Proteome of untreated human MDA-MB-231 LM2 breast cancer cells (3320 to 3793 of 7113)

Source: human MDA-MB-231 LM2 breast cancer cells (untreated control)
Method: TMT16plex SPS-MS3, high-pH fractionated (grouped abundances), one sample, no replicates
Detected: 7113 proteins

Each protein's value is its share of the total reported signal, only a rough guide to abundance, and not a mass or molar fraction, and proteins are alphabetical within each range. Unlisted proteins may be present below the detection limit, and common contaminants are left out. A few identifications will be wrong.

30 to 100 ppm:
A0A384MDP3 (Epididymis secretory sperm binding protein)
A0A384MEH9 (Epididymis secretory sperm binding protein)
A0A384NKN4 (Epididymis secretory sperm binding protein)
AAGAB (Alpha- and gamma-adaptin-binding protein p34)
AASS (Alpha-aminoadipic semialdehyde synthase, mitochondrial)
ABCB7 (ATP-binding cassette sub-family B member 7, mitochondrial)
ABHD12 (Lysophosphatidylserine lipase ABHD12)
ABHD14B (Protein ABHD14B)
ABLIM1 (Actin-binding LIM protein 1)
ACADM (Acyl-Coenzyme A dehydrogenase, C-4 to C-12 straight chain, isoform CRA_a)
ACBD6 (Acyl-CoA-binding domain-containing protein 6)
ACP2 (Lysosomal acid phosphatase)
ACYP1 (Acylphosphatase)
ADAM17 (Disintegrin and metalloproteinase domain-containing protein 17)
ADAM8 (ADAM8 protein)
ADIRF (Adipogenesis regulatory factor)
ADISSP (Adipose-secreted signaling protein)
AGK (Acylglycerol kinase, mitochondrial)
AGO3 (Protein argonaute-3)
AGPAT5 (AGPAT5 protein)
AK4 (Adenylate kinase 4, mitochondrial)
AKR7A2 (Aflatoxin B1 aldehyde reductase member 2)
AKT2 (RAC-beta serine/threonine-protein kinase)
ALDH3A1 (ALDH3A1 protein)
ALDH6A1 (Methylmalonate-semialdehyde/malonate-semialdehyde dehydrogenase [acylating], mitochondrial)
ALG2 (Alpha-1,3/1,6-mannosyltransferase ALG2)
ALG5 (Dolichyl-phosphate beta-glucosyltransferase)
ANAPC2 (Anaphase-promoting complex subunit 2)
ANGEL2 (Protein angel homolog 2)
ANK1 (Ankyrin-1)
ANKRD13A (Ankyrin repeat domain-containing protein 13A)
AP3M2 (AP-3 complex subunit mu-2)
APBB2 (Amyloid beta precursor protein binding family B member 2)
APOBEC3F (Apolipoprotein B editing enzyme catalytic polypeptide-like 3F)
ARAF (Serine/threonine-protein kinase A-Raf)
ARF5 (ADP-ribosylation factor 5)
ARHGAP26 (Rho GTPase activating protein 26 isoform 1)
ARL8B (cDNA FLJ56285, highly similar to ADP-ribosylation factor-like protein 8B)
ARMC10 (Armadillo repeat-containing protein 10)
ARRB1 (Beta-arrestin-1)
ASB6 (Ankyrin repeat and SOCS box protein 6)
ASDURF (ASNSD1 upstream open reading frame protein)
ATAD1 (Outer mitochondrial transmembrane helix translocase)
ATAD3A (ATPase family AAA domain-containing protein 3A)
ATG2A (Autophagy-related protein 2 homolog A)
ATG9A (Autophagy-related protein 9A)
ATP6V0A1 (V-type proton ATPase 116 kDa subunit a 1)
ATP6V1D (V-type proton ATPase subunit D)
ATP6V1E1 (ATPase, H+ transporting, lysosomal 31kDa, V1 subunit E isoform 1)
AURKB (cDNA, FLJ95791, highly similar to Homo sapiens aurora kinase B (AURKB), mRNA)
B4E141 (cDNA FLJ61028, highly similar to Golgi SNAP receptor complex member 2)
BANP (BTG3 associated nuclear protein isoform 4)
BCL2L1 (Bcl-2-like protein 1)
BCL2L2 (Bcl-2-like protein 2)
BCL9L (B-cell CLL/lymphoma 9-like protein)
BDH2 (Dehydrogenase/reductase SDR family member 6)
BLOC1S2 (Biogenesis of lysosome-related organelles complex 1 subunit 2)
BLOC1S5 (Biogenesis of lysosome-related organelles complex 1 subunit 5)
BRD7 (Bromodomain-containing protein 7)
BRMS1L (cDNA FLJ60297, highly similar to Homo sapiens breast cancer metastasis-suppressor 1-like (BRMS1L), mRNA)
BRPF1 (Peregrin)
C10orf118 (C10orf118 protein)
C11orf68 (UPF0696 protein C11orf68)
C1GALT1 (Glycoprotein-N-acetylgalactosamine 3-beta-galactosyltransferase 1)
C1orf174 (UPF0688 protein C1orf174)
CAMSAP1 (Calmodulin-regulated spectrin-associated protein 1)
CASC3 (Cancer susceptibility candidate 3, isoform CRA_a)
CASP2 (Caspase-2)
CASP6 (Caspase-6)
CBX2 (Chromobox protein homolog 2)
CC2D1B (Coiled-coil and C2 domain-containing protein 1B)
CCDC25 (Coiled-coil domain-containing protein 25)
CCNA2 (Cyclin-A2)
CCNT2 (Cyclin-T2)
CCNY (Cyclin-Y)
CD46 (Membrane cofactor protein)
CD55 (Complement decay-accelerating factor)
CD59 (CD59 glycoprotein)
CDC123 (Translation initiation factor eIF2 assembly protein)
CDCA2 (Cell division cycle-associated protein 2)
CEBPB (CCAAT/enhancer-binding protein beta)
CEP350 (Centrosome-associated protein 350)
CEP41 (Centrosomal protein of 41 kDa)
CEP89 (Centrosomal protein of 89 kDa)
CETN3 (Centrin-3)
CHEK1 (Serine/threonine-protein kinase Chk1)
CLNS1A (Methylosome subunit pICln)
CMIP (C-Maf-inducing protein)
CNOT3 (CCR4-NOT transcription complex, subunit 3, isoform CRA_a)
CNOT6 (CCR4-NOT transcription complex subunit 6)
COA7 (Cytochrome c oxidase assembly factor 7)
COG8 (Conserved oligomeric Golgi complex subunit 8)
COL18A1 (Collagen, type XVIII, alpha 1, isoform CRA_d)
COMMD2 (COMM domain-containing protein 2)
COX6B1 (Cytochrome c oxidase subunit 6B1)
CPSF4 (Cleavage and polyadenylation specificity factor subunit 4)
CPT1A (cDNA, FLJ95058, highly similar to Homo sapiens carnitine palmitoyltransferase 1A (liver) (CPT1A),nuclear gene encoding mitochondrial protein, mRNA)
CRTC2 (CREB-regulated transcription coactivator 2)
CTSA (cDNA FLJ60397, highly similar to Lysosomal protective protein)
CWC15 (Spliceosome-associated protein CWC15 homolog)
CYB5R1 (NADH-cytochrome b5 reductase 1)
CYGB (Cytoglobin)
CYLD (Ubiquitin carboxyl-terminal hydrolase CYLD)
DAGLB (Diacylglycerol lipase-beta)
DCBLD2 (cDNA FLJ61618, highly similar to Discoidin, CUB and LCCL domain-containing protein 2)
DDB2 (DNA damage-binding protein 2)
DDX51 (ATP-dependent RNA helicase DDX51)
DHX35 (Probable ATP-dependent RNA helicase DHX35)
DHX57 (Putative ATP-dependent RNA helicase DHX57)
DIPK2A (Divergent protein kinase domain 2A)
DNAJB12 (DnaJ homolog subfamily B member 12)
DNAJC16 (DnaJ homolog subfamily C member 16)
DNAJC5 (DnaJ homolog subfamily C member 5)
DOHH (Deoxyhypusine hydroxylase)
DSCC1 (Defective in sister chromatid cohesion homolog 1 (S. cerevisiae), isoform CRA_a)
DUS3L (tRNA-dihydrouridine(47) synthase [NAD(P)(+)]-like)
DUSP3 (Dual specificity protein phosphatase 3)
EDEM3 (ER degradation-enhancing alpha-mannosidase-like protein 3)
EEFSEC (Selenocysteine-specific elongation factor)
EIF2AK4 (eIF-2-alpha kinase GCN2)
EIF2B2 (Translation initiation factor eIF2B subunit beta)
EIF4E2 (Eukaryotic translation initiation factor 4E type 2)
EIF4ENIF1 (Eukaryotic translation initiation factor 4E transporter)
EMC2
EMC4 (ER membrane protein complex subunit 4)
EMC7 (Chromosome 15 open reading frame 24, isoform CRA_b)
ENSA (Alpha-endosulfine)
EPB41 (Protein 4.1)
EPHB2 (Receptor protein-tyrosine kinase)
ETFDH (cDNA FLJ59482, highly similar to Electron transfer flavoprotein-ubiquinone oxidoreductase, mitochondrial)
EXOC6 (Exocyst complex component 6)
FAHD1 (Oxaloacetate tautomerase FAHD1, mitochondrial)
FAHD2A (Fumarylacetoacetate hydrolase domain containing 2A, isoform CRA_a)
FAM118B (Uncharacterized protein)
FAM120C (Constitutive coactivator of PPAR-gamma-like protein 2)
FAM136A (Protein FAM136A)
FAM76B (Protein FAM76B)
FASTKD5 (FAST kinase domain-containing protein 5, mitochondrial)
FBXO38 (F-box only protein 38)
FILIP1L (Filamin A-interacting protein 1-like)
FLAD1 (FAD synthase)
FOXP4 (Forkhead box protein P4)
FSAF1 (40S small subunit processome assembly factor 1)
FUT11 (Alpha-(1,3)-fucosyltransferase)
GABARAPL2 (Gamma-aminobutyric acid receptor-associated protein-like 2)
GALK1 (Galactokinase)
GALT (Galactose-1-phosphate uridylyltransferase)
GCA (cDNA FLJ52146, highly similar to Grancalcin)
GET4 (Golgi to ER traffic protein 4 homolog)
GFUS (GDP-L-fucose synthase)
GGA3 (cDNA FLJ75879, highly similar to Homo sapiens GGA3 short isoform)
GIT1 (ARF GTPase-activating protein GIT1)
GLA (Alpha-galactosidase A)
GMIP (GEM interacting protein, isoform CRA_b)
GPRC5A
GPRIN1 (G protein-regulated inducer of neurite outgrowth 1)
GSTCD (Glutathione S-transferase C-terminal domain-containing protein)
GSTZ1 (Maleylacetoacetate isomerase)
GTF3C2 (General transcription factor 3C polypeptide 2)
H2AZ2 (Histone H2A.V)
H3C1 (Histone H3.1)
HACD3 (Very-long-chain (3R)-3-hydroxyacyl-CoA dehydratase 3)
HDDC3 (Guanosine-3',5'-bis(diphosphate) 3'-pyrophosphohydrolase MESH1)
HEG1 (Protein HEG homolog 1)
HEMK2 (Methyltransferase HEMK2)
HERC1 (Hect (Homologous to the E6-AP (UBE3A) carboxyl terminus) domain and RCC1 (CHC1)-like domain (RLD) 1, isoform CRA_b)
HEXIM1 (cDNA FLJ13562 fis, clone PLACE1008080, highly similar to Homo sapiens hexamethylene bis-acetamide inducible 1 (HEXIM1), mRNA)
HIBADH (3-hydroxyisobutyrate dehydrogenase, mitochondrial)
HIRIP3 (cDNA, FLJ92868, highly similar to Homo sapiens HIRA interacting protein 3 (HIRIP3), mRNA)
HIST1H4A (Histone H4)
HNMT (Histamine N-methyltransferase)
HRSP12 (Heat-responsive protein 12, isoform CRA_a)
HS1BP3 (HCLS1-binding protein 3)
HSP90AB6P (Heat shock protein 90Bf)
HSPBP1 (Hsp70-binding protein 1)
HTATIP2 (Protein HTATIP2)
IFI35 (Interferon-induced 35 kDa protein)
IFRD2 (Interferon-related developmental regulator 2)
IFT27 (Intraflagellar transport protein 27 homolog)
IFT80 (Intraflagellar transport protein 80 homolog)
IGFBP4 (Insulin-like growth factor binding protein 4, isoform CRA_a)
ING2 (Inhibitor of growth protein)
ING3 (Inhibitor of growth protein 3)
INO80 (Chromatin-remodeling ATPase INO80)
INPP4B (Inositol polyphosphate 4-phosphatase type II)
INSR (Insulin receptor)
INTS2 (Integrator complex subunit 2)
IRS2 (Insulin receptor substrate 2)
ISG20 (Interferon-stimulated gene 20 kDa protein)
ISYNA1 (Inositol-3-phosphate synthase 1)
ITGA5 (Integrin, alpha 5 (Fibronectin receptor, alpha polypeptide), isoform CRA_b)
ITPRIP (Inositol 1,4,5-trisphosphate receptor-interacting protein)
IVD (Isovaleryl-CoA dehydrogenase isoform 1)
KATNA1 (Katanin p60 ATPase-containing subunit A1)
KATNAL1 (Katanin p60 ATPase-containing subunit A-like 1)
KCTD10 (BTB/POZ domain-containing adapter for CUL3-mediated RhoA degradation protein 3)
KCTD5 (BTB/POZ domain-containing protein KCTD5)
KIF1B (Kinesin-like protein KIF1B)
KIF1C (Kinesin-like protein KIF1C)
KIFAP3 (Kinesin-associated protein 3)
KIRREL1 (Kin of IRRE-like protein 1)
KLC4 (Kinesin light chain 4)
KPNA1 (Importin subunit alpha)
LAMC2 (Laminin subunit gamma-2)
LAMP1 (Lysosomal-associated membrane protein 1, isoform CRA_a)
LAMTOR1 (Ragulator complex protein LAMTOR1)
LANCL1 (LANCL1 protein)
LBR (Delta(14)-sterol reductase LBR)
LCMT1 (Leucine carboxyl methyltransferase 1)
LEMD2 (LEM domain-containing protein 2)
LENG8 (Leukocyte receptor cluster (LRC) member 8, isoform CRA_a)
LIG4 (DNA ligase)
LIN9 (LIN9 protein)
LIPA (Lysosomal acid lipase/cholesteryl ester hydrolase)
LLGL1 (Lethal(2) giant larvae protein homolog 1)
LMCD1 (LIM and cysteine-rich domains protein 1)
LOXL2 (Lysyl oxidase-like 2 protein isoform b)
LPCAT3 (Lysophospholipid acyltransferase 5)
LPIN2 (Phosphatidate phosphatase LPIN2)
LRCH1 (cDNA FLJ76690, highly similar to Homo sapiens neuronal protein isoform a mRNA)
LRRC40 (Leucine-rich repeat-containing protein 40)
LRRC42 (Leucine-rich repeat-containing protein 42)
LRRFIP2 (Leucine-rich repeat flightless-interacting protein 2)
LSM8 (U6 snRNA-associated Sm-like protein LSm8)
LTV1 (Protein LTV1 homolog)
LYPLA1 (Acyl-protein thioesterase 1)
LYPLA2 (Lysophospholipase II, isoform CRA_f)
LZTFL1 (Leucine zipper transcription factor-like protein 1)
MAEA (E3 ubiquitin-protein transferase MAEA)
MAK16 (Protein MAK16 homolog)
MAN1B1 (Endoplasmic reticulum mannosyl-oligosaccharide 1,2-alpha-mannosidase)
MAP4K2 (Mitogen-activated protein kinase kinase kinase kinase)
MAP7D1 (MAP7 domain-containing protein 1)
MAPK8 (Mitogen-activated protein kinase 8)
MAPKAP1 (Target of rapamycin complex 2 subunit MAPKAP1)
MCRS1 (Microspherule protein 1)
MECP2 (Methyl-CpG-binding protein 2)
MED10 (Mediator of RNA polymerase II transcription subunit 10)
MELK (Non-specific serine/threonine protein kinase)
METTL5 (rRNA N(6)-adenosine-methyltransferase METTL5)
MFAP1 (Microfibrillar-associated protein 1)
MGA (MAX gene-associated protein)
MGAT1 (Alpha-1,3-mannosyl-glycoprotein 2-beta-N-acetylglucosaminyltransferase)
MGAT2 (cDNA FLJ55952, highly similar to Alpha-1,6-mannosyl-glycoprotein2-beta-N- acetylglucosaminyltransferase)
MGME1 (Mitochondrial genome maintenance exonuclease 1)
MIB1 (E3 ubiquitin-protein ligase MIB1)
MICAL1 (Protein-methionine sulfoxide oxidase)
MID1 (Midline 1 (Opitz/BBB syndrome), isoform CRA_a)
MIS12 (cDNA FLJ76754, highly similar to Homo sapiens MIS12 homolog (yeast) (MIS12), mRNA)
MLLT1 (Protein ENL)
MOB4 (MOB-like protein phocein)
MOCS3 (Adenylyltransferase and sulfurtransferase MOCS3)
MRI1 (Methylthioribose-1-phosphate isomerase)
MRPL37 (39S ribosomal protein L37, mitochondrial)
MRPL4 (Large ribosomal subunit protein uL4m)
MRPL40 (Large ribosomal subunit protein mL40)
MRPL44 (Large ribosomal subunit protein mL44)
MRPS17 (28S ribosomal protein S17, mitochondrial)
MRPS31 (Small ribosomal subunit protein mS31)
MRPS35 (Small ribosomal subunit protein mS35)
MRRF (Mitochondrial ribosome recycling factor, isoform CRA_a)
MSH3 (cDNA FLJ75589, highly similar to Homo sapiens mutS homolog 3 (E. coli) (MSH3), mRNA)
MSTO2P (cDNA FLJ52644, highly similar to Homo sapiens misato homolog 1 (MSTO1), mRNA)
MTM1 (Myotubularin 1, isoform CRA_a)
MTMR12 (Myotubularin-related protein 12)
MTMR6 (Phosphatidylinositol-3,5-bisphosphate 3-phosphatase MTMR6)
MYD88 (Myeloid differentiation primary response protein MyD88)
MYO10 (Unconventional myosin-X)
MZT2B (Mitotic-spindle organizing protein 2B)
NAT1 (NAT1)
NCBP2 (Nuclear cap-binding protein subunit 2)
NCLN (BOS complex subunit NCLN)
NDC1 (Nucleoporin NDC1)
NDUFA10 (NADH dehydrogenase [ubiquinone] 1 alpha subcomplex subunit 10, mitochondrial)
NDUFS2 (NADH dehydrogenase [ubiquinone] iron-sulfur protein 2, mitochondrial)
NDUFV1 (NADH dehydrogenase [ubiquinone] flavoprotein 1, mitochondrial)
NECTIN2 (Nectin-2)
NFXL1
NHP2 (H/ACA ribonucleoprotein complex subunit 2)
NIP7 (60S ribosome subunit biogenesis protein NIP7 homolog)
NIT1 (Deaminated glutathione amidase)
NMNAT1 (Nicotinamide-nucleotide adenylyltransferase)
NOA1 (Nitric oxide-associated protein 1)
NOL6 (Nucleolar protein 6)
NPM3 (Nucleoplasmin-3)
NQO2 (NAD(P)H dehydrogenase, quinone 2, isoform CRA_a)
NSUN6 (tRNA (cytosine(72)-C(5))-methyltransferase NSUN6)
NT5C (5'(3')-deoxyribonucleotidase, cytosolic type)
NTPCR (Cancer-related nucleoside-triphosphatase)
NTRK1 (Tyrosine-protein kinase receptor)
NUDT2 (Bis(5'-nucleosyl)-tetraphosphatase [asymmetrical])
NUDT5 (ADP-sugar pyrophosphatase)
NUTF2 (Nuclear transport factor 2, isoform CRA_a)
NVL (Nuclear valosin-containing protein-like)
ORC4 (Origin recognition complex subunit 4)
OSBPL11 (Oxysterol-binding protein-related protein 11)
OSBPL2 (Oxysterol-binding protein-related protein 2)
OSTF1 (Osteoclast-stimulating factor 1)
OXCT1 (Succinyl-CoA:3-ketoacid coenzyme A transferase 1, mitochondrial)
PADI4 (Protein-arginine deiminase type-4)
PARD6B (Partitioning defective 6 homolog beta)
PARP12 (Protein mono-ADP-ribosyltransferase PARP12)
PDE4DIP (Myomegalin)
PDHA1 (Pyruvate dehydrogenase E1 component subunit alpha, somatic form, mitochondrial)
PDHX (Pyruvate dehydrogenase protein X component, mitochondrial)
PDIA5 (Protein disulfide-isomerase A5)
PDP1 (cDNA FLJ32517 fis, clone SMINT1000117, highly similar to Pyruvate dehydrogenase (lipoamide)-phosphatase 1)
PDPK1 (3-phosphoinositide-dependent protein kinase 1)
PFDN6 (Prefoldin subunit 6)
PFKFB2 (6-phosphofructo-2-kinase/fructose-2,6-bisphosphatase 2)
PFKFB4 (6-phosphofructo-2-kinase/fructose-2,6-bisphosphatase 4)
PGPEP1 (Pyroglutamyl-peptidase 1)
PGRMC2 (Membrane-associated progesterone receptor component 2)
PHF1 (PHD finger protein 1)
PHF14 (PHD finger protein 14)
PHLDA1 (Pleckstrin homology-like domain family A member 1)
PHRF1 (PHD and RING finger domain-containing protein 1)
PIGS (GPI-anchor transamidase component PIGS)
PIK3CA (Phosphatidylinositol 4,5-bisphosphate 3-kinase catalytic subunit alpha isoform)
PIK3R1 (Phosphatidylinositol 3-kinase regulatory subunit alpha)
PITHD1 (PITH domain-containing protein 1)
PITPNC1 (Cytoplasmic phosphatidylinositol transfer protein 1)
PMF1-BGLAP (HCG2044777)
POGLUT1 (Protein O-glucosyltransferase 1)
POLR2C (DNA-directed RNA polymerase II subunit RPB3)
POLR2E (DNA-directed RNA polymerase subunit RPABC1)
POLRMT (DNA-directed RNA polymerase)
PPCS (Phosphopantothenate--cysteine ligase)
PPIL1 (Peptidyl-prolyl cis-trans isomerase-like 1)
PPP1R12C (Protein phosphatase 1, regulatory (Inhibitor) subunit 12C, isoform CRA_b)
PPP1R14B (Protein phosphatase 1, regulatory (Inhibitor) subunit 14B, isoform CRA_a)
PPP1R2 (Protein phosphatase inhibitor 2)
PRCP (Prolylcarboxypeptidase (Angiotensinase C), isoform CRA_a)
PRDX4 (Peroxiredoxin-4)
PRORP (Mitochondrial ribonuclease P catalytic subunit)
PRPF38A (Pre-mRNA-splicing factor 38A)
PRPF38B (Pre-mRNA-splicing factor 38B)
PSMG1 (Proteasome assembly chaperone 1)
PSMG3 (Proteasome assembly chaperone 3)
PTRH2 (Peptidyl-tRNA hydrolase 2, mitochondrial)
PURB (Transcriptional regulator protein Pur-beta)
QTRT2 (Queuine tRNA-ribosyltransferase accessory subunit 2)
RAB11FIP1 (Rab11 family-interacting protein 1)
RAB23 (RAB23, member RAS oncogene family, isoform CRA_a)
RAB31 (Ras-related protein Rab-31)
RAB5IF (GEL complex subunit OPTI)
RABL3 (Rab-like protein 3)
RALGAPB (Ral GTPase-activating protein subunit beta)
RB1CC1 (RB1-inducible coiled-coil protein 1)
RBBP9 (Serine hydrolase RBBP9)
RBCK1 (RanBP-type and C3HC4-type zinc finger-containing protein 1)
RBM33 (RNA-binding protein 33)
RBM42 (RNA-binding protein 42)
RBMS2 (RNA-binding motif, single-stranded-interacting protein 2)
REEP4 (Receptor expression-enhancing protein 4)
RELA (Transcription factor p65)
RILPL1 (RILP-like protein 1)
RNASEH2A (Ribonuclease)
RP2 (Protein XRP2)
RPA2 (Replication protein A 32 kDa subunit)
RPAP2 (Putative RNA polymerase II subunit B1 CTD phosphatase RPAP2)
RPL14 (RPL14 protein)
RPL36A (60S ribosomal protein L36a)
RPS27 (Small ribosomal subunit protein eS27)
RPS6KA5 (Ribosomal protein S6 kinase alpha-5)
RRP1 (RRP1 protein)
RRP7A (Ribosomal RNA-processing protein 7 homolog A)
RWDD4 (RWD domain containing 4A)
S100A2 (Protein S100-A2)
SAMD4B (Protein Smaug homolog 2)
SCD (Stearoyl-CoA desaturase)
SCYL3 (Protein-associating with the carboxyl-terminal domain of ezrin)
SDF2 (SDF2 protein)
SDHB (Succinate dehydrogenase [ubiquinone] iron-sulfur subunit, mitochondrial)
SEMA7A (Semaphorin-7A)
SF3B6 (Splicing factor 3B subunit 6)
SH3BGRL (SH3 domain-binding glutamic acid-rich-like protein)
SHB (SH2 domain-containing adapter protein B)
SIL1 (Nucleotide exchange factor SIL1)
SKA3 (Spindle and kinetochore-associated protein 3)
SLC12A7 (Solute carrier family 12 member 7)
SLC25A11 (Mitochondrial 2-oxoglutarate/malate carrier protein)
SLC27A1 (Long-chain fatty acid transport protein 1)
SLC38A2 (Solute carrier family 38, member 2, isoform CRA_b)
SLC4A2 (Anion exchange protein)
SMAD2 (Mothers against decapentaplegic homolog 2)
SMAD4 (Mothers against decapentaplegic homolog)
SMAP1 (cDNA, FLJ96655, highly similar to Homo sapiens stromal membrane-associated protein 1 (SMAP1), mRNA)
SMG9 (Uncharacterized protein)
SMYD5 (cDNA FLJ52663, highly similar to SET and MYND domain-containing protein 5)
SNTB1 (Beta-1-syntrophin)
SNU13 (NHP2-like protein 1)
SNX12 (Sorting nexin-12)
SNX18 (Sorting nexin-18)
SOAT1 (Sterol O-acyltransferase 1)
SORBS2 (Sorbin and SH3 domain-containing protein 2)
SPARC (SPARC)
SPC24 (Kinetochore protein Spc24)
SPCS3 (Signal peptidase complex subunit 3)
SPG11 (Spatacsin)
SPRYD7 (Chromosome 13 open reading frame 1, isoform CRA_a)
SRP14 (Signal recognition particle 14 kDa protein)
SSBP1 (Single-stranded DNA binding protein 1)
SSR4 (Translocon-associated protein subunit delta)
STAMBPL1 (AMSH-like protease)
STEAP3 (STEAP family member 3, isoform CRA_b)
STK25 (Serine/threonine kinase 25 (STE20 homolog, yeast), isoform CRA_a)
STX16 (Syntaxin-16)
SUDS3 (Sin3 histone deacetylase corepressor complex component SDS3)
SURF6 (Surfeit locus protein 6)
SYNRG (Synergin gamma)
TAF1 (Transcription initiation factor TFIID subunit 1)
TBC1D22A (TBC1 domain family member 22A)
TGFB1I1 (Transforming growth factor beta-1-induced transcript 1 protein)
TIGAR (Fructose-2,6-bisphosphatase TIGAR)
TMED7 (Transmembrane emp24 domain-containing protein 7)
TMED9 (cDNA, FLJ93804, highly similar to Homo sapiens gp25L2 protein (HSGP25L2G), mRNA)
TMEM209 (Testicular tissue protein Li 202)
TMEM230 (Transmembrane protein 230)
TMEM248 (Transmembrane protein 248)
TMEM30A (Cell cycle control protein 50A)
TMX2 (Thioredoxin-related transmembrane protein 2)
TMX4 (Thioredoxin-related transmembrane protein 4)
TNFRSF10A (Tumor necrosis factor receptor superfamily member 10A)
TNFRSF1A (Tumor necrosis factor receptor superfamily member 1A)
TNRC6A (Trinucleotide repeat-containing gene 6A protein)
TOLLIP (TOLLIP protein)
TOP3A (DNA topoisomerase 3-alpha)
TP53I3 (Quinone oxidoreductase PIG3)
TP53RK (EKC/KEOPS complex subunit TP53RK)
TRAPPC12 (Trafficking protein particle complex subunit 12)
TRAPPC9 (Trafficking protein particle complex subunit 9)
TSEN34 (tRNA-splicing endonuclease subunit Sen34)
TSEN54 (tRNA-splicing endonuclease subunit Sen54)
TSPAN14 (Tetraspanin-14)
TSSC1 (EARP and GARP complex-interacting protein 1)
TTC19 (Tetratricopeptide repeat domain 19, isoform CRA_a)
TTC5 (Tetratricopeptide repeat protein 5)
TTL (Tubulin--tyrosine ligase)
TUBB2A (Tubulin beta-2A chain)
TYMP (Thymidine phosphorylase)
UBXN4 (UBX domain-containing protein 4)
UBXN6 (UBX domain-containing protein 6)
UHRF1BP1 (Chromosome 6 open reading frame 107, isoform CRA_b)
UNK (RING finger protein unkempt homolog)
UQCC2 (Ubiquinol-cytochrome-c reductase complex assembly factor 2)
UQCRFS1 (Cytochrome b-c1 complex subunit Rieske, mitochondrial)
UTP6 (cDNA FLJ32640 fis, clone SYNOV2001033, highly similar to U3 small nucleolar RNA-associated protein 6 homolog)
UXS1
VKORC1L1 (Vitamin K epoxide reductase complex subunit 1-like protein 1)
VLDLR (Very low density lipoprotein receptor)
VPS11 (Vacuolar protein sorting-associated protein 11 homolog)
VPS26B (Vacuolar protein sorting-associated protein 26B)
VPS36 (Vacuolar protein-sorting-associated protein 36)
VPS51 (Vacuolar protein sorting-associated protein 51 homolog)
WASL (cDNA FLJ76749, highly similar to Homo sapiens Wiskott-Aldrich syndrome-like (WASL), mRNA)
WDR37 (WD repeat-containing protein 37)
WDR41 (WD repeat domain 41 isoform 2)
WDR74 (WD repeat-containing protein 74)
WFS1 (Wolfram syndrome 1 isoform 1)
XPC (Xeroderma pigmentosum complementation group C)
XPO6 (Exportin-6)
YARS2 (Tyrosine--tRNA ligase, mitochondrial)
YIPF3 (Protein YIPF3)
ZC3H10 (Zinc finger CCCH domain-containing protein 10)
ZC3H7B (Zinc finger CCCH domain-containing protein 7B)
ZFYVE19 (Abscission/NoCut checkpoint regulator)
ZHX1 (HCG2044510, isoform CRA_a)
ZMYM1 (Zinc finger MYM-type protein 1)
ZMYND11 (Zinc finger MYND domain-containing protein 11)
ZNF217 (Zinc finger protein 217)
ZNF740 (Zinc finger protein 740)
ZNF800 (Zinc finger protein 800)
ZRANB2 (Zinc finger Ran-binding domain-containing protein 2)